Day 4 of hepatic differentiation versus undifferentiated human Ff-I01 iPSCs [1-290 of 3200]

Human Ff-I01 induced pluripotent stem cells were driven towards hepatocytes in 2D culture. Around day 4 the cells are at the definitive endoderm stage, which is induced by Activin/Nodal signalling. This comparison is between whole-cell proteomes at that point and the undifferentiated cells. Culture medium and growth factors differ between stages as part of the protocol.

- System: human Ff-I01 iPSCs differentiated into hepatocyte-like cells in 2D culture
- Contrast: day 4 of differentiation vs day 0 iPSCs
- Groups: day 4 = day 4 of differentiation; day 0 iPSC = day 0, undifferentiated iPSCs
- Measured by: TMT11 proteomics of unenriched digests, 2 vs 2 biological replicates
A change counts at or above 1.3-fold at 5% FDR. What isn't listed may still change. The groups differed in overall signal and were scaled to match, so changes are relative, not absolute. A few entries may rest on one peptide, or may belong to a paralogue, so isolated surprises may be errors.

Of 7996 proteins compared, 1675 were higher and 1525 lower in “day 4” than in “day 0 iPSC”.

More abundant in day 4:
Cystatin-SN (CST1): 120×, 2/2 agree; Cerberus (CER1): 75×, 2/2 agree; Serpin B9 (SERPINB9): 55×, 2/2 agree; Cysteine-rich protein 1 (CRIP1): 52×, 2/2 agree; Left-right determination factor 2 (LEFTY2): 49×, 2/2 agree; Homeobox protein goosecoid (GSC): 46×, 2/2 agree; Stearoyl-CoA desaturase 5 (SCD5): 46×, 2/2 agree; Tyrosine-protein kinase ZAP-70 (ZAP70): 45×, 2/2 agree; Monocarboxylate transporter 4 (SLC16A3): 43×, 2/2 agree; Transcription factor SOX-17 (SOX17): 34×, 2/2 agree; Netrin-1 (NTN1): 33×, 2/2 agree; Left-right determination factor 1 (LEFTY1): 33×, 2/2 agree; Arrestin-C (ARR3): 29×, 2/2 agree; Transcription factor GATA-6 (GATA6): 29×, 2/2 agree; WAP four-disulfide core domain protein 2 (WFDC2): 28×, 2/2 agree; DNA (cytosine-5)-methyltransferase 3-like (DNMT3L): 27×, 2/2 agree; Frizzled-5 (FZD5): 27×, 2/2 agree; Eomesodermin homolog (EOMES): 27×, 2/2 agree; Myosin light chain 4 (MYL4): 26×, 2/2 agree; CMP-N-acetylneuraminate-poly-alpha-2,8-sialyltransferase (ST8SIA4): 26×, 2/2 agree; Kelch-like protein 15 (KLHL15): 26×, 2/2 agree; ADP-ribosylation factor-like protein 4D (ARL4D): 25×, 2/2 agree; Bone morphogenetic protein 2 (BMP2): 24×, 2/2 agree; Endogenous retrovirus group S71 member 1 Env polyprotein (ERVS71-1): 24×, 2/2 agree; Fibroblast growth factor 17 (FGF17): 22×, 2/2 agree; Dickkopf-related protein 4 (DKK4): 22×, 2/2 agree; Cytochrome P450 26A1 (CYP26A1): 21×, 2/2 agree; Dehydrogenase/reductase SDR family member 2, mitochondrial (DHRS2): 20×, 2/2 agree; Sterol O-acyltransferase 1 (SOAT1): 20×, 2/2 agree; Atypical chemokine receptor 3 (ACKR3): 20×, 2/2 agree.
Hematopoietically-expressed homeobox protein HHEX (HHEX): 18×, 2/2 agree; Peroxisomal acyl-coenzyme A oxidase 3 (ACOX3): 18×, 2/2 agree; Beta-arrestin-1 (ARRB1): 17×, 2/2 agree; Nodal homolog (NODAL): 17×, 2/2 agree; PI-PLC X domain-containing protein 3 (PLCXD3): 17×, 2/2 agree; Glia-derived nexin (SERPINE2): 17×, 2/2 agree; Sphingosine 1-phosphate receptor 3 (S1PR3): 15×, 2/2 agree; Cyclin-dependent kinase inhibitor 1B (CDKN1B): 15×, 2/2 agree; Phosphoprotein associated with glycosphingolipid-enriched microdomains 1 (PAG1): 15×, 2/2 agree; Thyroxine 5-deiodinase (DIO3): 14×, 2/2 agree; Protein S100-A16 (S100A16): 14×, 2/2 agree; Solute carrier family 2, facilitated glucose transporter member 3 (SLC2A3): 14×, 2/2 agree; Nuclear receptor subfamily 0 group B member 1 (NR0B1): 14×, 2/2 agree; Dapper homolog 2 (DACT2): 13×, 2/2 agree; Collectin-12 (COLEC12): 13×, 2/2 agree; Large neutral amino acids transporter small subunit 1 (SLC7A5): 13×, 2/2 agree; Protein FAM184A (FAM184A): 13×, 2/2 agree; Dickkopf-related protein 1 (DKK1): 12×, 2/2 agree; Homeobox protein OTX2 (OTX2): 12×, 2/2 agree; Neuroblast differentiation-associated protein AHNAK (AHNAK): 12×, 2/2 agree; Protein NATD1 (NATD1): 12×, 2/2 agree; Tudor domain-containing protein 7 (TDRD7): 12×, 2/2 agree; Leucine-rich repeats and immunoglobulin-like domains protein 3 (LRIG3): 12×, 2/2 agree; Histone H1.0 (H1-0): 12×, 2/2 agree; Stanniocalcin-1 (STC1): 11×, 2/2 agree; 1-acyl-sn-glycerol-3-phosphate acyltransferase gamma (AGPAT3): 11×, 2/2 agree; Carbonic anhydrase 2 (CA2): 11×, 2/2 agree; Homeobox protein MIXL1 (MIXL1): 10×, 2/2 agree; Plexin-A2 (PLXNA2): 10×, 2/2 agree; BMP-binding endothelial regulator protein (BMPER): 10×, 2/2 agree.
Protein CLN8 (CLN8): 9.8×, 2/2 agree; Tropomodulin-1 (TMOD1): 9.8×, 2/2 agree; Growth/differentiation factor 3 (GDF3): 9.6×, 2/2 agree; Proton-coupled amino acid transporter 1 (SLC36A1): 9.5×, 2/2 agree; Rho guanine nucleotide exchange factor 15 (ARHGEF15): 9.3×, 2/2 agree; Protein phosphatase 1 regulatory subunit 14A (PPP1R14A): 9.2×, 2/2 agree; LIM/homeobox protein Lhx1 (LHX1): 9.2×, 2/2 agree; Synemin (SYNM): 9.1×, 2/2 agree; Fibronectin (FN1): 9.1×, 2/2 agree; Sushi repeat-containing protein SRPX (SRPX): 9.1×, 2/2 agree; Protein-serine O-palmitoleoyltransferase porcupine (PORCN): 9×, 2/2 agree; Leucine zipper putative tumor suppressor 1 (LZTS1): 9×, 2/2 agree; Hyaluronan synthase 2 (HAS2): 9×, 2/2 agree; Glypican-4 (GPC4): 8.9×, 2/2 agree; Interleukin-17 receptor A (IL17RA): 8.9×, 2/2 agree; Protein S100-A14 (S100A14): 8.9×, 2/2 agree; Semaphorin-3E (SEMA3E): 8.8×, 2/2 agree; Galectin-1 (LGALS1): 8.7×, 2/2 agree; Protein yippee-like 2 (YPEL2): 8.7×, 2/2 agree; Glycoprotein endo-alpha-1,2-mannosidase (MANEA): 8.5×, 2/2 agree; Phosphoglucomutase-1 (PGM1): 8.4×, 2/2 agree; Procollagen-lysine,2-oxoglutarate 5-dioxygenase 2 (PLOD2): 8.1×, 2/2 agree; Gap junction alpha-1 protein (GJA1): 8.1×, 2/2 agree; Gastrin/cholecystokinin type B receptor (CCKBR): 8×, 2/2 agree; Alpha-mannosidase 2C1 (MAN2C1): 7.8×, 2/2 agree; Annexin A2 (ANXA2): 7.7×, 2/2 agree; Clavesin-2 (CLVS2): 7.7×, 2/2 agree; Gremlin-2 (GREM2): 7.6×, 2/2 agree; Tyrosine-protein kinase transmembrane receptor ROR2 (ROR2): 7.6×, 2/2 agree; Breast cancer anti-estrogen resistance protein 3 (BCAR3): 7.6×, 2/2 agree.
N-acetyllactosaminide beta-1,3-N-acetylglucosaminyltransferase 2 (B3GNT2): 7.5×, 2/2 agree; Cyclic AMP-dependent transcription factor ATF-3 (ATF3): 7.3×, 2/2 agree; Colorectal mutant cancer protein (MCC): 7.3×, 2/2 agree; PDZ and LIM domain protein 1 (PDLIM1): 7.3×, 2/2 agree; Cytochrome P450 1B1 (CYP1B1): 7.3×, 2/2 agree; G-protein coupled receptor 39 (GPR39): 7.2×, 2/2 agree; Prolyl 3-hydroxylase 2 (P3H2): 7.1×, 2/2 agree; Keratin, type I cytoskeletal 19 (KRT19): 7×, 2/2 agree; Junctional cadherin 5-associated protein (JCAD): 7×, 2/2 agree; Zinc finger protein 296 (ZNF296): 7×, 2/2 agree; Zinc finger and BTB domain-containing protein 10 (ZBTB10): 6.9×, 2/2 agree; Histone-lysine N-methyltransferase SETD7 (SETD7): 6.8×, 2/2 agree; Serpin family B member 11 (SERPINB11): 6.8×, 2/2 agree; Transgelin-2 (TAGLN2): 6.7×, 2/2 agree; Calpain-6 (CAPN6): 6.7×, 2/2 agree; Cytidine deaminase (CDA): 6.7×, 2/2 agree; Vesicle-associated membrane protein 8 (VAMP8): 6.7×, 2/2 agree; Cell surface glycoprotein MUC18 (MCAM): 6.7×, 2/2 agree; Polypeptide N-acetylgalactosaminyltransferase 10 (GALNT10): 6.7×, 2/2 agree; Testican-3 (SPOCK3): 6.6×, 2/2 agree; 4F2 cell-surface antigen heavy chain (SLC3A2): 6.5×, 2/2 agree; Sigma intracellular receptor 2 (TMEM97): 6.5×, 2/2 agree; Protein LRATD2 (LRATD2): 6.5×, 2/2 agree; ERBB receptor feedback inhibitor 1 (ERRFI1): 6.4×, 2/2 agree; SUN domain-containing protein 2 (SUN2): 6.3×, 2/2 agree; LIM and cysteine-rich domains protein 1 (LMCD1): 6.3×, 2/2 agree; Zinc transporter ZIP4 (SLC39A4): 6.3×, 2/2 agree; Rho GTPase-activating protein 28 (ARHGAP28): 6.2×, 2/2 agree; Collagen alpha-1(V) chain (COL5A1): 6.2×, 2/2 agree; 1-phosphatidylinositol 4,5-bisphosphate phosphodiesterase epsilon-1 (PLCE1): 6.2×, 2/2 agree.
Coiled-coil domain-containing protein 175 (CCDC175): 6.2×, 2/2 agree; Tenascin (TNC): 6.1×, 2/2 agree; Microsomal glutathione S-transferase 2 (MGST2): 6.1×, 2/2 agree; Na(+)/H(+) exchange regulatory cofactor NHE-RF3 (PDZK1): 6.1×, 2/2 agree; Epoxide hydrolase 1 (EPHX1): 6.1×, 2/2 agree; Very-long-chain (3R)-3-hydroxyacyl-CoA dehydratase 2 (HACD2): 6×, 2/2 agree; DNA dC->dU-editing enzyme APOBEC-3F (APOBEC3F): 6×, 2/2 agree; Translocon-associated protein subunit alpha (SSR1): 6×, 2/2 agree; Epithelial-stromal interaction protein 1 (EPSTI1): 6×, 2/2 agree; CD99 antigen (CD99): 5.9×, 2/2 agree; Ethanolaminephosphotransferase 1 (EPT1): 5.9×, 2/2 agree; Complement C1s subcomponent (C1S): 5.9×, 2/2 agree; Rho-related BTB domain-containing protein 3 (RHOBTB3): 5.9×, 2/2 agree; Band 4.1-like protein 3 (EPB41L3): 5.9×, 2/2 agree; Myeloid-associated differentiation marker (MYADM): 5.8×, 2/2 agree; Diphosphoinositol polyphosphate phosphohydrolase 2 (NUDT4): 5.8×, 2/2 agree; Arf-GAP domain and FG repeat-containing protein 2 (AGFG2): 5.7×, 2/2 agree; Proteolipid protein 2 (PLP2): 5.7×, 2/2 agree; Homocysteine-responsive endoplasmic reticulum-resident ubiquitin-like domain member 1 protein (HERPUD1): 5.7×, 2/2 agree; Coiled-coil domain-containing protein 92 (CCDC92): 5.6×, 2/2 agree; Solute carrier family 22 member 18 (SLC22A18): 5.6×, 2/2 agree; Ephrin type-A receptor 2 (EPHA2): 5.6×, 2/2 agree; Carnitine O-palmitoyltransferase 1, liver isoform (CPT1A): 5.5×, 2/2 agree; Zinc transporter SLC39A7 (SLC39A7): 5.5×, 2/2 agree; Insulin-like growth factor-binding protein 5 (IGFBP5): 5.5×, 2/2 agree.

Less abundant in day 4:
E3 ubiquitin-protein ligase TRIM22 (TRIM22): 24×, 2/2 agree; Lecithin retinol acyltransferase (LRAT): 16×, 2/2 agree; Fibroblast growth factor 2 (FGF2): 16×, 2/2 agree; Fructose-1,6-bisphosphatase 1 (FBP1): 13×, 2/2 agree; Putative heat shock protein HSP 90-beta 4 (HSP90AB4P): 13×, 2/2 agree; Receptor-type tyrosine-protein phosphatase zeta (PTPRZ1): 13×, 2/2 agree; Matrilin-2 (MATN2): 11×, 2/2 agree; POU domain, class 5, transcription factor 1 (POU5F1): 11×, 2/2 agree; Apolipoprotein L2 (APOL2): 9.6×, 2/2 agree; Dihydrofolate reductase (DHFR): 9.6×, 2/2 agree; Sodium/potassium-transporting ATPase subunit alpha-2 (ATP1A2): 7.9×, 2/2 agree; Thy-1 membrane glycoprotein (THY1): 7.8×, 2/2 agree; Microtubule-associated protein 2 (MAP2): 7.7×, 2/2 agree; Secreted frizzled-related protein 2 (SFRP2): 7.6×, 2/2 agree; Lactadherin (MFGE8): 7.6×, 2/2 agree; Semaphorin-6A (SEMA6A): 7.5×, 2/2 agree; Dual specificity protein kinase TTK (TTK): 7.4×, 2/2 agree; Molybdenum cofactor sulfurase (MOCOS): 7.4×, 2/2 agree; Transforming acidic coiled-coil-containing protein 3 (TACC3): 7.2×, 2/2 agree; Securin (PTTG1): 7.1×, 2/2 agree; Sestrin-3 (SESN3): 6.9×, 2/2 agree; CaM kinase-like vesicle-associated protein (CAMKV): 6.7×, 2/2 agree; nucleoside-diphosphate kinase (NME2): 6.7×, 2/2 agree; Protein FAM64A (FAM64A): 6.5×, 2/2 agree; Melanocyte protein PMEL (PMEL): 6.5×, 2/2 agree; Apoptosis-associated speck-like protein containing a CARD (PYCARD): 6.4×, 2/2 agree; Ribonucleoside-diphosphate reductase subunit M2 (RRM2): 6.3×, 2/2 agree; Sortilin-related receptor (SORL1): 5.8×, 2/2 agree; Synapsin-3 (SYN3): 5.7×, 2/2 agree.
Centromere protein F (CENPF): 5.7×, 2/2 agree; WAP, Kazal, immunoglobulin, Kunitz and NTR domain-containing protein 1 (WFIKKN1): 5.7×, 2/2 agree; Centromere protein H (CENPH): 5.4×, 2/2 agree; Excitatory amino acid transporter 1 (SLC1A3): 5.4×, 2/2 agree; Visinin-like protein 1 (VSNL1): 5.4×, 2/2 agree; Cyclin-A2 (CCNA2): 5.3×, 2/2 agree; Protein Mis18-alpha (MIS18A): 5.3×, 2/2 agree; Mitotic checkpoint serine/threonine-protein kinase BUB1 beta (BUB1B): 5.1×, 2/2 agree; Importin subunit alpha-1 (KPNA2): 5.1×, 2/2 agree; Thymidylate synthase (TYMS): 5.1×, 2/2 agree; Leucine-rich repeats and immunoglobulin-like domains protein 1 (LRIG1): 5×, 2/2 agree; Protein ECT2 (ECT2): 5×, 2/2 agree; CUE domain-containing protein 2 (CUEDC2): 4.9×, 2/2 agree; Deoxynucleoside triphosphate triphosphohydrolase SAMHD1 (SAMHD1): 4.9×, 2/2 agree; Dysferlin (DYSF): 4.7×, 2/2 agree; RNA-binding protein Nova-2 (NOVA2): 4.7×, 2/2 agree; Protein ZNF738 (ZNF738): 4.7×, 2/2 agree; DNA ligase 1 (LIG1): 4.7×, 2/2 agree; Tubulin alpha chain-like 3 (TUBAL3): 4.6×, 2/2 agree; Keratin, type II cytoskeletal 7 (KRT7): 4.6×, 2/2 agree; RAD51-associated protein 1 (RAD51AP1): 4.6×, 2/2 agree; Syndecan (SDC2): 4.6×, 2/2 agree; M-phase inducer phosphatase 3 (CDC25C): 4.6×, 2/2 agree; Signal transducer and activator of transcription (STAT5A): 4.5×, 2/2 agree; Prostaglandin reductase 3 (PTGR3): 4.5×, 2/2 agree; Protein timeless homolog (TIMELESS): 4.4×, 2/2 agree; BTB/POZ domain-containing protein KCTD1 (KCTD1): 4.4×, 2/2 agree; Serine/threonine-protein kinase PLK1 (PLK1): 4.4×, 2/2 agree; Ribonucleoside-diphosphate reductase subunit M2 B (RRM2B): 4.4×, 2/2 agree.
Endophilin-A3 (SH3GL3): 4.4×, 2/2 agree; Oxysterol-binding protein-related protein 1 (OSBPL1A): 4.3×, 2/2 agree; Synaptic vesicle membrane protein VAT-1 homolog-like (VAT1L): 4.3×, 2/2 agree; Disks large-associated protein 5 (DLGAP5): 4.3×, 2/2 agree; Non-specific protein-tyrosine kinase (LCK): 4.3×, 2/2 agree; F5H1R7: 4.3×, 2/2 agree; Ubiquitin-conjugating enzyme E2 C (UBE2C): 4.3×, 2/2 agree; Developmental pluripotency-associated protein 4 (DPPA4): 4.3×, 2/2 agree; Sal-like protein 2 (SALL2): 4.2×, 2/2 agree; Inner centromere protein (INCENP): 4.2×, 2/2 agree; Cell division cycle-associated protein 3 (CDCA3): 4.2×, 2/2 agree; CD166 antigen (ALCAM): 4.2×, 2/2 agree; eIF-2-alpha kinase GCN2 (EIF2AK4): 4.2×, 2/2 agree; MOB kinase activator 3B (MOB3B): 4.1×, 2/2 agree; Cell division cycle-associated 7-like protein (CDCA7L): 4.1×, 2/2 agree; DNA-directed RNA polymerase III subunit RPC7 (POLR3G): 4.1×, 2/2 agree; DNA-binding protein inhibitor ID-1 (ID1): 4.1×, 2/2 agree; SPATS2-like protein (SPATS2L): 4.1×, 2/2 agree; Ketimine reductase mu-crystallin (CRYM): 4×, 2/2 agree; High mobility group nucleosome-binding domain-containing protein 5 (HMGN5): 4×, 2/2 agree; DNA-binding protein RFX7 (RFX7): 4×, 2/2 agree; Kinesin-like protein KIF20A (KIF20A): 4×, 2/2 agree; G2/mitotic-specific cyclin-B1 (CCNB1): 4×, 2/2 agree; Breast cancer type 1 susceptibility protein (BRCA1): 4×, 2/2 agree; Protein Hook homolog 1 (HOOK1): 3.9×, 2/2 agree; G2/mitotic-specific cyclin-B2 (CCNB2): 3.9×, 2/2 agree; Glutamine and serine-rich protein 1 (QSER1): 3.9×, 2/2 agree; Tight junction protein 2 (TJP2): 3.9×, 2/2 agree; Prominin-1 (PROM1): 3.9×, 2/2 agree.
A-kinase anchor protein 12 (AKAP12): 3.9×, 2/2 agree; Acid sphingomyelinase-like phosphodiesterase 3b (SMPDL3B): 3.9×, 2/2 agree; Geminin (GMNN): 3.9×, 2/2 agree; Kinesin-like protein KIF2C (KIF2C): 3.9×, 2/2 agree; Cell division cycle-associated protein 2 (CDCA2): 3.9×, 2/2 agree; RecQ-mediated genome instability protein 2 (RMI2): 3.9×, 2/2 agree; Baculoviral IAP repeat-containing protein 5 (BIRC5): 3.8×, 2/2 agree; Alpha-aminoadipic semialdehyde synthase, mitochondrial (AASS): 3.8×, 2/2 agree; Transcription factor E2-alpha (TCF3): 3.8×, 2/2 agree; Zinc finger protein 483 (ZNF483): 3.8×, 2/2 agree; Mitotic checkpoint serine/threonine-protein kinase BUB1 (BUB1): 3.8×, 2/2 agree; Cell division cycle protein 20 homolog (CDC20): 3.8×, 2/2 agree; DNA repair protein RAD51 homolog 1 (RAD51): 3.7×, 2/2 agree; Ubiquitin/ISG15-conjugating enzyme E2 L6 (UBE2L6): 3.7×, 2/2 agree; Borealin (CDCA8): 3.7×, 2/2 agree; Cadherin-1 (CDH1): 3.7×, 2/2 agree; DNA topoisomerase 2-alpha (TOP2A): 3.7×, 2/2 agree; Transcription termination factor 2 (TTF2): 3.6×, 2/2 agree; Nectin-1 (NECTIN1): 3.6×, 2/2 agree; Inactive tyrosine-protein kinase PEAK1 (PEAK1): 3.6×, 2/2 agree; Pantothenate kinase 1 (PANK1): 3.6×, 2/2 agree; Citron Rho-interacting kinase (CIT): 3.6×, 2/2 agree; Acyl-CoA-binding domain-containing protein 7 (ACBD7): 3.6×, 2/2 agree; UTP--glucose-1-phosphate uridylyltransferase (UGP2): 3.6×, 2/2 agree; LIM domain transcription factor LMO4 (LMO4): 3.6×, 2/2 agree; Beta-adducin (ADD2): 3.5×, 2/2 agree; Integrin alpha-6 (ITGA6): 3.5×, 2/2 agree; Creatine kinase U-type, mitochondrial (CKMT1A): 3.5×, 2/2 agree; Leucine-rich repeat neuronal protein 1 (LRRN1): 3.5×, 2/2 agree.
Inositol-tetrakisphosphate 1-kinase (ITPK1): 3.5×, 2/2 agree; Type 2 phosphatidylinositol 4,5-bisphosphate 4-phosphatase (TMEM55A): 3.4×, 2/2 agree; RecQ-mediated genome instability protein 1 (RMI1): 3.4×, 2/2 agree; Cationic amino acid transporter 3 (SLC7A3): 3.4×, 2/2 agree; Biorientation of chromosomes in cell division protein 1 (BOD1): 3.4×, 2/2 agree; Sodium bicarbonate cotransporter 3 (SLC4A7): 3.4×, 2/2 agree; TIMELESS-interacting protein (TIPIN): 3.4×, 2/2 agree; DNA repair and recombination protein RAD54B (RAD54B): 3.4×, 2/2 agree; Transmembrane 7 superfamily member 3 (TM7SF3): 3.4×, 2/2 agree; Atypical kinase COQ8A, mitochondrial (COQ8A): 3.3×, 2/2 agree; Branched-chain-amino-acid aminotransferase, cytosolic (BCAT1): 3.3×, 2/2 agree; Metalloreductase STEAP2 (STEAP2): 3.3×, 2/2 agree; Probable E3 ubiquitin-protein ligase IRF2BPL (IRF2BPL): 3.3×, 2/2 agree; Bublin coiled-coil protein (BBLN): 3.3×, 2/2 agree; Dihydropyrimidinase-related protein 2 (DPYSL2): 3.3×, 2/2 agree; DNA replication ATP-dependent helicase/nuclease DNA2 (DNA2): 3.3×, 2/2 agree; Mitochondrial amidoxime reducing component 2 (MTARC2): 3.3×, 2/2 agree; Ferritin light chain (FTL): 3.2×, 2/2 agree; Glutathione S-transferase A4 (GSTA4): 3.2×, 2/2 agree; ORC ubiquitin ligase 1 (OBI1): 3.2×, 2/2 agree; Aurora kinase B (AURKB): 3.2×, 2/2 agree; Proliferation marker protein Ki-67 (MKI67): 3.2×, 2/2 agree; Uncharacterized protein C1orf226 (C1orf226): 3.2×, 2/2 agree; TOM1-like protein 1 (TOM1L1): 3.2×, 2/2 agree; Ubiquitin-conjugating enzyme E2 E2 (UBE2E2): 3.2×, 2/2 agree; Proline/serine-rich coiled-coil protein 1 (PSRC1): 3.1×, 2/2 agree; Neuronal membrane glycoprotein M6-b (GPM6B): 3.1×, 2/2 agree; Sortilin (SORT1): 3.1×, 2/2 agree; Protein FAM83D (FAM83D): 3.1×, 2/2 agree.

The endoderm transcription factors SOX17, GSC, EOMES and GATA6 rise, together with the Nodal and Wnt antagonists CER1, LEFTY1, LEFTY2 and DKK4, as expected for definitive endoderm. The pluripotency factor POU5F1 and FGF2 fall. Mitotic proteins such as TTK, PTTG1 and RRM2 are also lower.